Title: Zinc finger protein 322 (ZNF322), Homo sapiens

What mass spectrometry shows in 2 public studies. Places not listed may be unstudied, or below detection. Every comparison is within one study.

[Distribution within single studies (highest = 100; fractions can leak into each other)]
- fractions of HEK293T cells: microsomes 100, whole 52, SEC61b-positive ER membrane vesicles 50

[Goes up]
- compound T (48 h) vs DMSO, in human NCI-H660 cells: 5.9-fold (n=3)

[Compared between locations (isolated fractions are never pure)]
- microsomes vs cell lysate, in human HEK293T cells expressing cleavable epitope-tagged SEC61b: 1.8-fold higher (n=3)